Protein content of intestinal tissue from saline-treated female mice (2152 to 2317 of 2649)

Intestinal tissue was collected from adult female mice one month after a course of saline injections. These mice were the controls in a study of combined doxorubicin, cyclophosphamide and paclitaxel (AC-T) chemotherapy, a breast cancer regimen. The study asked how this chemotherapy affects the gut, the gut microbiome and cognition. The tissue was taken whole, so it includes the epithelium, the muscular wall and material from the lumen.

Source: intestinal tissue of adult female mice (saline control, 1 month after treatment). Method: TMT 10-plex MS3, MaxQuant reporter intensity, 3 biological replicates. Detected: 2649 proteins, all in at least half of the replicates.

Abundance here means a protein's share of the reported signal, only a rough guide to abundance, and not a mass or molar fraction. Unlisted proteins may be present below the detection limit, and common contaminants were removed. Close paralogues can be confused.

{"rank": 2152, "gene name": "Gorasp2", "name": "Golgi reassembly-stacking protein 2", "abundance (ppm)": 9.8}
{"rank": 2153, "gene name": "Tep1", "name": "Telomerase protein component 1", "abundance (ppm)": 9.8}
{"rank": 2154, "gene name": "Polr2h", "name": "DNA-directed RNA polymerases I, II, and III subunit RPABC3", "abundance (ppm)": 9.7}
{"rank": 2155, "gene name": "Emc1", "name": "ER membrane protein complex subunit 1", "abundance (ppm)": 9.7}
{"rank": 2156, "gene name": "Eif4e2", "name": "Eukaryotic translation initiation factor 4E type 2", "abundance (ppm)": 9.7}
{"rank": 2157, "gene name": "Gpld1", "name": "Phosphatidylinositol-glycan-specific phospholipase D", "abundance (ppm)": 9.6}
{"rank": 2158, "gene name": "Stat1", "name": "Signal transducer and activator of transcription 1", "abundance (ppm)": 9.6}
{"rank": 2159, "gene name": "Dhrs7b", "name": "Dehydrogenase/reductase SDR family member 7B", "abundance (ppm)": 9.5}
{"rank": 2160, "gene name": "Blvrb", "name": "Flavin reductase (NADPH)", "abundance (ppm)": 9.5}
{"rank": 2161, "gene name": "Rdh16f2", "name": "Cis-retinol/3alpha hydroxysterol short-chain dehydrogenase-like protein", "abundance (ppm)": 9.5}
{"rank": 2162, "gene name": "Cyp4v2", "name": "Cytochrome P450 4V2", "abundance (ppm)": 9.5}
{"rank": 2163, "gene name": "Rab5b", "name": "Ras-related protein Rab-5B", "abundance (ppm)": 9.4}
{"rank": 2164, "gene name": "Aimp2", "name": "Aminoacyl tRNA synthase complex-interacting multifunctional protein 2", "abundance (ppm)": 9.4}
{"rank": 2165, "gene name": "Rmdn3", "name": "Regulator of microtubule dynamics protein 3", "abundance (ppm)": 9.4}
{"rank": 2166, "gene name": "Mtnd5", "name": "NADH-ubiquinone oxidoreductase chain 5", "abundance (ppm)": 9.3}
{"rank": 2167, "gene name": "St3gal4", "name": "CMP-N-acetylneuraminate-beta-galactosamide-alpha-2,3-sialyltransferase 4", "abundance (ppm)": 9.3}
{"rank": 2168, "gene name": "Ap1m1", "name": "AP-1 complex subunit mu-1", "abundance (ppm)": 9.3}
{"rank": 2169, "gene name": "Lonp1", "name": "Lon protease homolog, mitochondrial", "abundance (ppm)": 9.3}
{"rank": 2170, "gene name": "Arglu1", "name": "Arginine and glutamate-rich protein 1", "abundance (ppm)": 9.3}
{"rank": 2171, "gene name": "Ppm1b", "name": "Protein phosphatase 1B", "abundance (ppm)": 9.3}
{"rank": 2172, "gene name": "FAM120A", "name": "Constitutive coactivator of PPAR-gamma-like protein 1", "abundance (ppm)": 9.3}
{"rank": 2173, "gene name": "Trim65", "name": "E3 ubiquitin-protein ligase TRIM65", "abundance (ppm)": 9.2}
{"rank": 2174, "gene name": "Psmd11", "name": "26S proteasome non-ATPase regulatory subunit 11", "abundance (ppm)": 9.2}
{"rank": 2175, "gene name": "Nup43", "name": "Nucleoporin Nup43", "abundance (ppm)": 9.1}
{"rank": 2176, "gene name": "Ces2b", "name": "Carboxylic ester hydrolase", "abundance (ppm)": 9.1}
{"rank": 2177, "gene name": "Cdc73", "name": "Parafibromin", "abundance (ppm)": 9.1}
{"rank": 2178, "gene name": "Trappc3", "name": "Trafficking protein particle complex subunit 3", "abundance (ppm)": 9}
{"rank": 2179, "gene name": "Mcm5", "name": "DNA replication licensing factor MCM5", "abundance (ppm)": 9}
{"rank": 2180, "gene name": "Herc1", "name": "HECT-type E3 ubiquitin transferase", "abundance (ppm)": 9}
{"rank": 2181, "gene name": "Slc6a20a/Slc6a20b", "name": "Sodium- and chloride-dependent transporter XTRP3A", "abundance (ppm)": 8.9}
{"rank": 2182, "gene name": "Aga", "name": "N(4)-(beta-N-acetylglucosaminyl)-L-asparaginase", "abundance (ppm)": 8.9}
{"rank": 2183, "gene name": "Crym", "name": "Ketimine reductase mu-crystallin", "abundance (ppm)": 8.9}
{"rank": 2184, "gene name": "Ano6", "name": "Anoctamin-6", "abundance (ppm)": 8.9}
{"rank": 2185, "gene name": "Stk39", "name": "STE20/SPS1-related proline-alanine-rich protein kinase", "abundance (ppm)": 8.8}
{"rank": 2186, "gene name": "Sf3b4", "name": "Splicing factor 3B subunit 4", "abundance (ppm)": 8.8}
{"rank": 2187, "gene name": "Sms", "name": "Spermine synthase", "abundance (ppm)": 8.8}
{"rank": 2188, "gene name": "Utp15", "name": "U3 small nucleolar RNA-associated protein 15 homolog", "abundance (ppm)": 8.8}
{"rank": 2189, "gene name": "Gbf1", "name": "Golgi-specific brefeldin A-resistance guanine nucleotide exchange factor 1", "abundance (ppm)": 8.8}
{"rank": 2190, "gene name": "Cpsf3", "name": "Cleavage and polyadenylation specificity factor subunit 3", "abundance (ppm)": 8.7}
{"rank": 2191, "gene name": "Hectd3", "name": "E3 ubiquitin-protein ligase HECTD3", "abundance (ppm)": 8.7}
{"rank": 2192, "gene name": "Synrg", "name": "Synergin gamma", "abundance (ppm)": 8.6}
{"rank": 2193, "gene name": "Nup155", "name": "Nuclear pore complex protein Nup155", "abundance (ppm)": 8.6}
{"rank": 2194, "gene name": "Znf598", "name": "E3 ubiquitin-protein ligase ZNF598", "abundance (ppm)": 8.5}
{"rank": 2195, "gene name": "Septin9", "name": "Septin-9", "abundance (ppm)": 8.5}
{"rank": 2196, "gene name": "Rnf213", "name": "E3 ubiquitin-protein ligase RNF213", "abundance (ppm)": 8.5}
{"rank": 2197, "gene name": "Nploc4", "name": "Nuclear protein localization protein 4 homolog", "abundance (ppm)": 8.5}
{"rank": 2198, "gene name": "Slc44a4", "name": "Choline transporter-like protein 4", "abundance (ppm)": 8.4}
{"rank": 2199, "gene name": "Arfgap1", "name": "ADP-ribosylation factor GTPase-activating protein 1", "abundance (ppm)": 8.4}
{"rank": 2200, "gene name": "Acot9/Acot10", "name": "Acyl-coenzyme A thioesterase 9, mitochondrial", "abundance (ppm)": 8.4}
{"rank": 2201, "gene name": "Ap3b1", "name": "AP-3 complex subunit beta-1", "abundance (ppm)": 8.4}
{"rank": 2202, "gene name": "Srsf6", "name": "Serine/arginine-rich splicing factor 6", "abundance (ppm)": 8.4}
{"rank": 2203, "gene name": "Phyh", "name": "Phytanoyl-CoA dioxygenase, peroxisomal", "abundance (ppm)": 8.4}
{"rank": 2204, "gene name": "Elac2", "name": "Zinc phosphodiesterase ELAC protein 2", "abundance (ppm)": 8.3}
{"rank": 2205, "gene name": "Hsdl2", "name": "Hydroxysteroid dehydrogenase-like protein 2", "abundance (ppm)": 8.3}
{"rank": 2206, "gene name": "Atg7", "name": "Ubiquitin-like modifier-activating enzyme ATG7", "abundance (ppm)": 8.2}
{"rank": 2207, "gene name": "Mta2", "name": "Metastasis-associated protein MTA2", "abundance (ppm)": 8.2}
{"rank": 2208, "gene name": "Ang", "name": "Angiogenin", "abundance (ppm)": 8.2}
{"rank": 2209, "gene name": "Phf5a", "name": "PHD finger-like domain-containing protein 5A", "abundance (ppm)": 8.2}
{"rank": 2210, "gene name": "Uqcrb", "name": "Cytochrome b-c1 complex subunit 7", "abundance (ppm)": 8.2}
{"rank": 2211, "gene name": "Map3k20", "name": "Mitogen-activated protein kinase kinase kinase 20", "abundance (ppm)": 8.2}
{"rank": 2212, "gene name": "Gm20441", "name": "glutathione transferase", "abundance (ppm)": 8.1}
{"rank": 2213, "gene name": "Atp13a1", "name": "Endoplasmic reticulum transmembrane helix translocase", "abundance (ppm)": 8.1}
{"rank": 2214, "gene name": "Cd2ap", "name": "CD2-associated protein", "abundance (ppm)": 8.1}
{"rank": 2215, "gene name": "Gstt2", "name": "Glutathione S-transferase theta-2", "abundance (ppm)": 8.1}
{"rank": 2216, "gene name": "Cyfip1", "name": "Cytoplasmic FMR1-interacting protein 1", "abundance (ppm)": 8.1}
{"rank": 2217, "gene name": "Sh3bgr", "name": "SH3 domain-binding glutamic acid-rich protein", "abundance (ppm)": 8}
{"rank": 2218, "gene name": "Drg2", "name": "Developmentally-regulated GTP-binding protein 2", "abundance (ppm)": 8}
{"rank": 2219, "gene name": "Chmp3", "name": "Charged multivesicular body protein 3", "abundance (ppm)": 8}
{"rank": 2220, "gene name": "Tbcd", "name": "Tubulin-specific chaperone D", "abundance (ppm)": 8}
{"rank": 2221, "gene name": "Hook1", "name": "Protein Hook homolog 1", "abundance (ppm)": 7.9}
{"rank": 2222, "gene name": "Clrn3", "name": "Clarin-3", "abundance (ppm)": 7.9}
{"rank": 2223, "gene name": "Alg9", "name": "Alpha-1,2-mannosyltransferase ALG9", "abundance (ppm)": 7.9}
{"rank": 2224, "gene name": "Cfd", "name": "Complement factor D", "abundance (ppm)": 7.9}
{"rank": 2225, "gene name": "Itih3", "name": "Inter-alpha-trypsin inhibitor heavy chain H3", "abundance (ppm)": 7.9}
{"rank": 2226, "gene name": "Gcc2", "name": "GRIP and coiled-coil domain-containing protein 2", "abundance (ppm)": 7.8}
{"rank": 2227, "gene name": "Atg16l1", "name": "Autophagy-related protein 16-1", "abundance (ppm)": 7.8}
{"rank": 2228, "gene name": "Tspan13", "name": "Tetraspanin-13", "abundance (ppm)": 7.8}
{"rank": 2229, "gene name": "Dbnl", "name": "Drebrin-like protein", "abundance (ppm)": 7.8}
{"rank": 2230, "gene name": "Plcb4", "name": "Phosphoinositide phospholipase C", "abundance (ppm)": 7.8}
{"rank": 2231, "gene name": "Crlf3", "name": "Cytokine receptor-like factor 3", "abundance (ppm)": 7.8}
{"rank": 2232, "gene name": "Acox3", "name": "Peroxisomal acyl-coenzyme A oxidase 3", "abundance (ppm)": 7.7}
{"rank": 2233, "gene name": "Cmpk2", "name": "UMP-CMP kinase 2, mitochondrial", "abundance (ppm)": 7.7}
{"rank": 2234, "gene name": "Ctr9", "name": "RNA polymerase-associated protein CTR9 homolog", "abundance (ppm)": 7.7}
{"rank": 2235, "gene name": "Serpinh1", "name": "Serpin H1", "abundance (ppm)": 7.7}
{"rank": 2236, "gene name": "Rpa2", "name": "Replication protein A 32 kDa subunit", "abundance (ppm)": 7.7}
{"rank": 2237, "gene name": "Ufsp2", "name": "Ufm1-specific protease 2", "abundance (ppm)": 7.6}
{"rank": 2238, "gene name": "Bnip1", "name": "Vesicle transport protein SEC20", "abundance (ppm)": 7.6}
{"rank": 2239, "gene name": "Ufc1", "name": "Ubiquitin-fold modifier-conjugating enzyme 1", "abundance (ppm)": 7.6}
{"rank": 2240, "gene name": "Sptlc2", "name": "Serine palmitoyltransferase 2", "abundance (ppm)": 7.6}
{"rank": 2241, "gene name": "Vav2", "name": "Guanine nucleotide exchange factor VAV2", "abundance (ppm)": 7.6}
{"rank": 2242, "gene name": "Xpnpep3", "name": "Xaa-Pro aminopeptidase 3", "abundance (ppm)": 7.6}
{"rank": 2243, "gene name": "Neo1", "name": "Neogenin", "abundance (ppm)": 7.6}
{"rank": 2244, "gene name": "Il1rap", "name": "Interleukin-1 receptor accessory protein", "abundance (ppm)": 7.6}
{"rank": 2245, "gene name": "Ppil4", "name": "Peptidyl-prolyl cis-trans isomerase-like 4", "abundance (ppm)": 7.5}
{"rank": 2246, "gene name": "Ruvbl1", "name": "RuvB-like 1", "abundance (ppm)": 7.5}
{"rank": 2247, "gene name": "Mrpl19", "name": "Large ribosomal subunit protein bL19m", "abundance (ppm)": 7.5}
{"rank": 2248, "gene name": "Septin8", "name": "Septin-8", "abundance (ppm)": 7.5}
{"rank": 2249, "gene name": "Slc4a1", "name": "Band 3 anion transport protein", "abundance (ppm)": 7.5}
{"rank": 2250, "gene name": "Kpna1/Kpna6", "name": "Importin subunit alpha-5", "abundance (ppm)": 7.5}
{"rank": 2251, "gene name": "Sbds", "name": "Ribosome maturation protein SBDS", "abundance (ppm)": 7.4}
{"rank": 2252, "gene name": "Tapbpl", "name": "Tapasin-related protein", "abundance (ppm)": 7.4}
{"rank": 2253, "gene name": "Fkbp9", "name": "Peptidyl-prolyl cis-trans isomerase FKBP9", "abundance (ppm)": 7.4}
{"rank": 2254, "gene name": "Ganc", "name": "Neutral alpha-glucosidase C", "abundance (ppm)": 7.3}
{"rank": 2255, "gene name": "Ddx39a", "name": "ATP-dependent RNA helicase DDX39A", "abundance (ppm)": 7.3}
{"rank": 2256, "gene name": "Ddx6", "name": "Probable ATP-dependent RNA helicase DDX6", "abundance (ppm)": 7.3}
{"rank": 2257, "gene name": "Tmem41b", "name": "Transmembrane protein 41B", "abundance (ppm)": 7.3}
{"rank": 2258, "gene name": "Acot11", "name": "Acyl-coenzyme A thioesterase 11", "abundance (ppm)": 7.3}
{"rank": 2259, "gene name": "Htra2", "name": "Serine protease HTRA2, mitochondrial", "abundance (ppm)": 7.2}
{"rank": 2260, "gene name": "Cwf19l1", "name": "CWF19-like protein 1", "abundance (ppm)": 7.2}
{"rank": 2261, "gene name": "Dpp8", "name": "Dipeptidyl peptidase 8", "abundance (ppm)": 7.2}
{"rank": 2262, "gene name": "Ugt1a1", "name": "UDP-glucuronosyltransferase 1A1", "abundance (ppm)": 7.2}
{"rank": 2263, "gene name": "Rela", "name": "Transcription factor p65", "abundance (ppm)": 7.1}
{"rank": 2264, "gene name": "Atp2a3", "name": "Sarcoplasmic/endoplasmic reticulum calcium ATPase 3", "abundance (ppm)": 7.1}
{"rank": 2265, "gene name": "Vcam1", "name": "Vascular cell adhesion protein 1", "abundance (ppm)": 7.1}
{"rank": 2266, "gene name": "Tmx1", "name": "Thioredoxin-related transmembrane protein 1", "abundance (ppm)": 7.1}
{"rank": 2267, "gene name": "Sra1", "name": "Steroid receptor RNA activator 1", "abundance (ppm)": 7}
{"rank": 2268, "gene name": "Wdr36", "name": "WD repeat domain 36", "abundance (ppm)": 7}
{"rank": 2269, "gene name": "Ciao3", "name": "Cytosolic iron-sulfur assembly component 3", "abundance (ppm)": 7}
{"rank": 2270, "gene name": "Bphl", "name": "Serine hydrolase BPHL", "abundance (ppm)": 7}
{"rank": 2271, "gene name": "Bpgm", "name": "Bisphosphoglycerate mutase", "abundance (ppm)": 6.9}
{"rank": 2272, "gene name": "Ankh", "name": "Mineralization regulator ANKH", "abundance (ppm)": 6.9}
{"rank": 2273, "gene name": "Rcc1", "name": "Regulator of chromosome condensation", "abundance (ppm)": 6.9}
{"rank": 2274, "gene name": "Gps1", "name": "COP9 signalosome complex subunit 1", "abundance (ppm)": 6.8}
{"rank": 2275, "gene name": "Nasp", "name": "Nuclear autoantigenic sperm protein", "abundance (ppm)": 6.8}
{"rank": 2276, "gene name": "Wbp2", "name": "WW domain-binding protein 2", "abundance (ppm)": 6.8}
{"rank": 2277, "gene name": "Ppm1h", "name": "Protein phosphatase 1H", "abundance (ppm)": 6.8}
{"rank": 2278, "gene name": "Pla2g7", "name": "Platelet-activating factor acetylhydrolase", "abundance (ppm)": 6.8}
{"rank": 2279, "gene name": "Rps27l/Rps27", "name": "Small ribosomal subunit protein eS27-like", "abundance (ppm)": 6.8}
{"rank": 2280, "gene name": "Gnb4", "name": "Guanine nucleotide-binding protein subunit beta-4", "abundance (ppm)": 6.7}
{"rank": 2281, "gene name": "Chmp4b", "name": "Charged multivesicular body protein 4b", "abundance (ppm)": 6.7}
{"rank": 2282, "gene name": "Ptgr3", "name": "Prostaglandin reductase-3", "abundance (ppm)": 6.7}
{"rank": 2283, "gene name": "Rheb", "name": "GTP-binding protein Rheb", "abundance (ppm)": 6.7}
{"rank": 2284, "gene name": "Trim32", "name": "E3 ubiquitin-protein ligase TRIM32", "abundance (ppm)": 6.7}
{"rank": 2285, "gene name": "Eif3f", "name": "Eukaryotic translation initiation factor 3 subunit F", "abundance (ppm)": 6.7}
{"rank": 2286, "gene name": "Sntb2", "name": "Beta-2-syntrophin", "abundance (ppm)": 6.6}
{"rank": 2287, "gene name": "Trim36", "name": "E3 ubiquitin-protein ligase Trim36", "abundance (ppm)": 6.6}
{"rank": 2288, "gene name": "Dmd", "name": "Dystrophin", "abundance (ppm)": 6.6}
{"rank": 2289, "gene name": "Sco1", "name": "Protein SCO1 homolog, mitochondrial", "abundance (ppm)": 6.6}
{"rank": 2290, "gene name": "Eif3h", "name": "Eukaryotic translation initiation factor 3 subunit H", "abundance (ppm)": 6.6}
{"rank": 2291, "gene name": "Ifih1", "name": "Interferon-induced helicase C domain-containing protein 1", "abundance (ppm)": 6.5}
{"rank": 2292, "gene name": "Hint2", "name": "Adenosine 5'-monophosphoramidase HINT2", "abundance (ppm)": 6.5}
{"rank": 2293, "gene name": "Rpl8", "name": "Large ribosomal subunit protein uL2", "abundance (ppm)": 6.5}
{"rank": 2294, "gene name": "Slco2a1", "name": "Solute carrier organic anion transporter family member 2A1", "abundance (ppm)": 6.5}
{"rank": 2295, "gene name": "Acss2", "name": "Acetyl-coenzyme A synthetase, cytoplasmic", "abundance (ppm)": 6.5}
{"rank": 2296, "gene name": "Nucb1", "name": "Nucleobindin-1", "abundance (ppm)": 6.4}
{"rank": 2297, "gene name": "Mib1", "name": "E3 ubiquitin-protein ligase MIB1", "abundance (ppm)": 6.4}
{"rank": 2298, "gene name": "Dnm1l", "name": "Dynamin-1-like protein", "abundance (ppm)": 6.4}
{"rank": 2299, "gene name": "Slc8a1", "name": "Sodium/calcium exchanger 1", "abundance (ppm)": 6.4}
{"rank": 2300, "gene name": "Rbm25", "name": "RNA-binding protein 25", "abundance (ppm)": 6.4}
{"rank": 2301, "gene name": "Rhob", "name": "Rho-related GTP-binding protein RhoB", "abundance (ppm)": 6.3}
{"rank": 2302, "gene name": "Traf2", "name": "TNF receptor-associated factor 2", "abundance (ppm)": 6.3}
{"rank": 2303, "gene name": "Mob2", "name": "MOB kinase activator 2", "abundance (ppm)": 6.3}
{"rank": 2304, "gene name": "Mrps17", "name": "Small ribosomal subunit protein uS17m", "abundance (ppm)": 6.3}
{"rank": 2305, "gene name": "Fbxo3", "name": "F-box only protein 3", "abundance (ppm)": 6.3}
{"rank": 2306, "gene name": "Dtx3l", "name": "E3 ubiquitin-protein ligase DTX3L", "abundance (ppm)": 6.3}
{"rank": 2307, "gene name": "H1-4", "name": "Histone H1.4", "abundance (ppm)": 6.2}
{"rank": 2308, "gene name": "Ckap5", "name": "Cytoskeleton-associated protein 5", "abundance (ppm)": 6.2}
{"rank": 2309, "gene name": "Zc3hav1", "name": "Zinc finger CCCH-type antiviral protein 1", "abundance (ppm)": 6.2}
{"rank": 2310, "gene name": "Eif3c", "name": "Eukaryotic translation initiation factor 3 subunit C", "abundance (ppm)": 6.2}
{"rank": 2311, "gene name": "Nenf", "name": "Neudesin", "abundance (ppm)": 6.2}
{"rank": 2312, "gene name": "Myo5b", "name": "Unconventional myosin-Vb", "abundance (ppm)": 6.1}
{"rank": 2313, "gene name": "Uba2", "name": "SUMO-activating enzyme subunit 2", "abundance (ppm)": 6.1}
{"rank": 2314, "gene name": "Galnt4", "name": "Polypeptide N-acetylgalactosaminyltransferase 4", "abundance (ppm)": 6.1}
{"rank": 2315, "gene name": "Keap1", "name": "Kelch-like ECH-associated protein 1", "abundance (ppm)": 6.1}
{"rank": 2316, "gene name": "Agl", "name": "Glycogen debranching enzyme", "abundance (ppm)": 6}
{"rank": 2317, "gene name": "Snf8", "name": "Vacuolar-sorting protein SNF8", "abundance (ppm)": 6}